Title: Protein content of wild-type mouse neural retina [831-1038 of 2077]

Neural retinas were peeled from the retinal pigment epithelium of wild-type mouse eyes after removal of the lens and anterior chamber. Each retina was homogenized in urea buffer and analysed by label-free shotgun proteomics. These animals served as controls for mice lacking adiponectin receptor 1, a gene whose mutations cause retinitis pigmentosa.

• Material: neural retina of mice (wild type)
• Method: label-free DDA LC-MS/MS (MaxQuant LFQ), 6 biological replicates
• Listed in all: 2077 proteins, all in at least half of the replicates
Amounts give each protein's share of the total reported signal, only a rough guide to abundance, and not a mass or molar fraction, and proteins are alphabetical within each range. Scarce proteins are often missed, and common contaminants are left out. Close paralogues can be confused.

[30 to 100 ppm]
symbol,protein
Acaa2,"3-ketoacyl-CoA thiolase, mitochondrial"
Acad8,"Isobutyryl-CoA dehydrogenase, mitochondrial"
Acadm,"Medium-chain specific acyl-CoA dehydrogenase, mitochondrial"
Acat2,"Acetyl-CoA acetyltransferase, cytosolic"
Aco1,Cytoplasmic aconitate hydratase
Acsl1,Long-chain-fatty-acid--CoA ligase 1
Actl6a,Actin-like protein 6A
Actr1b,Beta-centractin
Actr2,Actin-related protein 2
Adprh,ADP-ribosylhydrolase ARH1
Adsl,Adenylosuccinate lyase
Aifm1,"Apoptosis-inducing factor 1, mitochondrial"
Aimp1,Aminoacyl tRNA synthase complex-interacting multifunctional protein 1
Akr7a2,Aflatoxin B1 aldehyde reductase member 2
Aldh1l1,Cytosolic 10-formyltetrahydrofolate dehydrogenase
Aldh6a1,"Methylmalonate-semialdehyde/malonate-semialdehyde dehydrogenase [acylating], mitochondrial"
Aldh7a1,Alpha-aminoadipic semialdehyde dehydrogenase
Ap2s1,AP-2 complex subunit sigma
Ap3b2,AP-3 complex subunit beta-2
Ap3d1,AP-3 complex subunit delta-1
Apeh,Acylamino-acid-releasing enzyme
Arcn1,Coatomer subunit delta
Arl6,ADP-ribosylation factor-like protein 6
Arpc2,Actin-related protein 2/3 complex subunit 2
Arpc4,Actin-related protein 2/3 complex subunit 4
As3mt,Arsenite methyltransferase
Ass1,Argininosuccinate synthase
Atp5mj,"ATP synthase F(0) complex subunit j, mitochondrial"
Atp6v1f,V-type proton ATPase subunit F
Bclaf1,Bcl-2-associated transcription factor 1
Blvra,Biliverdin reductase A
C1qbp,"Complement component 1 Q subcomponent-binding protein, mitochondrial"
Calb1,Calbindin
Calu,Calumenin
Capza1,F-actin-capping protein subunit alpha-1
Ccar1,Cell division cycle and apoptosis regulator protein 1
Cdc5l,Cell division cycle 5-like protein
Celf2,CUGBP Elav-like family member 2
Cend1,Cell cycle exit and neuronal differentiation protein 1
Cfl2,Cofilin-2
Chchd2,Coiled-coil-helix-coiled-coil-helix domain-containing protein 2
Cnbp,CCHC-type zinc finger nucleic acid binding protein
Copb2,Coatomer subunit beta'
Cops2,COP9 signalosome complex subunit 2
Cops8,COP9 signalosome complex subunit 8
Coro1b,Coronin-1B
Coro2b,Coronin-2B
Cplx2,Complexin-2
Csnk2b,Casein kinase II subunit beta
Ctsb,Cathepsin B
Cul3,Cullin-3
Cul5,Cullin-5
Cyb5r3,NADH-cytochrome b5 reductase 3
Dbn1,Drebrin
Ddost,Dolichyl-diphosphooligosaccharide--protein glycosyltransferase 48 kDa subunit
Ddx46,Probable ATP-dependent RNA helicase DDX46
Ddx6,Probable ATP-dependent RNA helicase DDX6
Dnajc6,Auxilin
Dnajc9,DnaJ homolog subfamily C member 9
Eci1,"Enoyl-CoA delta isomerase 1, mitochondrial"
Eif2s2,Eukaryotic translation initiation factor 2 subunit 2
Eif3c,Eukaryotic translation initiation factor 3 subunit C
Eif4b,Eukaryotic translation initiation factor 4B
Elob,Elongin-B
Eloc,Elongin-C
Fabp7,"Fatty acid-binding protein, brain"
Fahd2a,"Oxaloacetate tautomerase Fahd2a, mitochondrial"
Faim,Fas apoptotic inhibitory molecule 1
FAM120A,Constitutive coactivator of PPAR-gamma-like protein 1
Fam162a,Protein FAM162A
Fbl,rRNA 2'-O-methyltransferase fibrillarin
Fkbp8,Peptidyl-prolyl cis-trans isomerase FKBP8
Gatd3,"Glutamine amidotransferase-like class 1 domain-containing protein 3, mitochondrial"
Gbe1,"1,4-alpha-glucan-branching enzyme"
Get3,ATPase GET3
Gmfb,Glia maturation factor beta
Gnaq,Guanine nucleotide-binding protein G(q) subunit alpha
Gnas,Guanine nucleotide-binding protein G(s) subunit alpha isoforms short
Gnaz,Guanine nucleotide-binding protein G(z) subunit alpha
Gngt2,Guanine nucleotide-binding protein G(I)/G(S)/G(O) subunit gamma-T2
Gorasp2,Golgi reassembly-stacking protein 2
Gprin1,G protein-regulated inducer of neurite outgrowth 1
Gtpbp1,GTP-binding protein 1
Hadhb,"Trifunctional enzyme subunit beta, mitochondrial"
Hdac2,Histone deacetylase 2
Hdlbp,Vigilin
Hibch,"3-hydroxyisobutyryl-CoA hydrolase, mitochondrial"
Hp1bp3,Heterochromatin protein 1-binding protein 3
Hpca,Neuron-specific calcium-binding protein hippocalcin
Hsph1,Heat shock protein 105 kDa
Htatsf1,17S U2 SnRNP complex component HTATSF1
Iars2,"Isoleucine--tRNA ligase, mitochondrial"
Igsf8,Immunoglobulin superfamily member 8
Iqsec3,IQ motif and SEC7 domain-containing protein 3
Kif2a,Kinesin-like protein KIF2A
Ktn1,Kinectin
Lancl2,LanC-like protein 2
Lypla1,Acyl-protein thioesterase 1
Lypla2,Acyl-protein thioesterase 2
Madd,MAP kinase-activating death domain protein
Map1lc3a,Microtubule-associated protein 1 light chain 3 alpha
Mapre1,Microtubule-associated protein RP/EB family member 1
Mapre2,Microtubule-associated protein RP/EB family member 2
Mat2a,S-adenosylmethionine synthase isoform type-2
Mpp4,MAGUK p55 subfamily member 4
Msi2,RNA-binding protein Musashi homolog 2
Nadk2,"NAD kinase 2, mitochondrial"
Napg,Gamma-soluble NSF attachment protein
Ndufb11,"NADH dehydrogenase [ubiquinone] 1 beta subcomplex subunit 11, mitochondrial"
Ndufb5,"NADH dehydrogenase [ubiquinone] 1 beta subcomplex subunit 5, mitochondrial"
Ndufb8,"NADH dehydrogenase [ubiquinone] 1 beta subcomplex subunit 8, mitochondrial"
Ndufc2,NADH dehydrogenase [ubiquinone] 1 subunit C2
Ndufv2,"NADH dehydrogenase [ubiquinone] flavoprotein 2, mitochondrial"
Nebl,LIM zinc-binding domain-containing Nebulette
Nedd4,E3 ubiquitin-protein ligase NEDD4
Nedd8,Ubiquitin-like protein NEDD8
Negr1,Neuronal growth regulator 1
Nherf1,Na(+)/H(+) exchange regulatory cofactor NHE-RF1
Nop56,Nucleolar protein 56
Nop58,Nucleolar protein 58
Nrcam,Neuronal cell adhesion molecule
Opn1sw,Short-wave-sensitive opsin 1
Pcmt1,Protein-L-isoaspartate(D-aspartate) O-methyltransferase
Pdcd6ip,Programmed cell death 6-interacting protein
Pde6d,"Retinal rod rhodopsin-sensitive cGMP 3',5'-cyclic phosphodiesterase subunit delta"
Pdhx,"Pyruvate dehydrogenase protein X component, mitochondrial"
Pgp,Glycerol-3-phosphate phosphatase
Pin1,Peptidyl-prolyl cis-trans isomerase NIMA-interacting 1
Por,NADPH--cytochrome P450 reductase
Ppm1e,Protein phosphatase 1E
Ppp2r5e,Serine/threonine-protein phosphatase 2A 56 kDa regulatory subunit epsilon isoform
Prkar2b,cAMP-dependent protein kinase type II-beta regulatory subunit
Prkcb,Protein kinase C beta type
Psap,Prosaposin
Psmb2,Proteasome subunit beta type-2
Psmc1,26S proteasome regulatory subunit 4
Psmc3,26S proteasome regulatory subunit 6A
Psmd1,26S proteasome non-ATPase regulatory subunit 1
Psmd13,26S proteasome non-ATPase regulatory subunit 13
Psmd3,26S proteasome non-ATPase regulatory subunit 3
Psmd6,26S proteasome non-ATPase regulatory subunit 6
Ptpa,Serine/threonine-protein phosphatase 2A activator
Rab1b,Ras-related protein Rab-1B
Rab5c,Ras-related protein Rab-5C
Ranbp1,Ran-specific GTPase-activating protein
Rap1b,Ras-related protein Rap-1b
Rars1,"Arginine--tRNA ligase, cytoplasmic"
Rbbp9,Serine hydrolase RBBP9
Rbm3,RNA-binding protein 3
Rbm8a,RNA-binding protein 8A
Rbp1,Retinol-binding protein 1
Rhot2,Mitochondrial Rho GTPase 2
Rnps1,RNA-binding protein with serine-rich domain 1
Rpl10/Rpl10l,Large ribosomal subunit protein uL16
Rpl13,Large ribosomal subunit protein eL13
Rpl15,Large ribosomal subunit protein eL15
Rpl18,Large ribosomal subunit protein eL18
Rpl23,Large ribosomal subunit protein uL14
Rpl30,Large ribosomal subunit protein eL30
Rpl38,Large ribosomal subunit protein eL38
Rpl5,Large ribosomal subunit protein uL18
Rprd1b,Regulation of nuclear pre-mRNA domain-containing protein 1B
Rps12,Small ribosomal subunit protein eS12
Rps15a,Small ribosomal subunit protein uS8
Rps18,Small ribosomal subunit protein uS13
Rps28,Small ribosomal subunit protein eS28
Rps29,Small ribosomal subunit protein uS14
Rps7,Small ribosomal subunit protein eS7
Rps8,Small ribosomal subunit protein eS8
Rps9,Small ribosomal subunit protein uS4
RTRAF,"RNA transcription, translation and transport factor protein"
Samm50,Sorting and assembly machinery component 50 homolog
Sec31a,Protein transport protein Sec31A
Septin2,Septin-2
Septin3,Neuronal-specific septin-3
Septin4,Septin-4
Septin6,Septin-6
Sfxn1,Sideroflexin-1
Sgta,Small glutamine-rich tetratricopeptide repeat-containing protein alpha
Skp1,S-phase kinase-associated protein 1
Slc6a9,Sodium- and chloride-dependent glycine transporter 1
Smarca5,SWI/SNF-related matrix-associated actin-dependent regulator of chromatin subfamily A member 5
Smu1,WD40 repeat-containing protein SMU1
Snrnp40,U5 small nuclear ribonucleoprotein 40 kDa protein
Sntb1,Beta-1-syntrophin
Snu13,NHP2-like protein 1
Snx1,Sorting nexin-1
Strap,Serine-threonine kinase receptor-associated protein
Sumo2,Small ubiquitin-related modifier 2
Supt5h,Transcription elongation factor SPT5
Syngr3,Synaptogyrin-3
Tcerg1,Transcription elongation regulator 1
Tecr,Very-long-chain enoyl-CoA reductase
Tmed10,Transmembrane emp24 domain-containing protein 10
Tmed9,Transmembrane emp24 domain-containing protein 9
Tnpo1,Transportin-1
Tollip,Toll-interacting protein
Tppp3,Tubulin polymerization-promoting protein family member 3
Tpr,Nucleoprotein TPR
Trim2,Tripartite motif-containing protein 2
Trnt1,"CCA tRNA nucleotidyltransferase 1, mitochondrial"
Tsg101,Tumor susceptibility gene 101 protein
U2af1,Splicing factor U2AF 35 kDa subunit
Ube2i,SUMO-conjugating enzyme UBC9
Ube2m,NEDD8-conjugating enzyme Ubc12
Uchl3/Uchl4,Ubiquitin carboxyl-terminal hydrolase isozyme L3
Wdr7,WD repeat-containing protein 7
Ybx1,Y-box-binding protein 1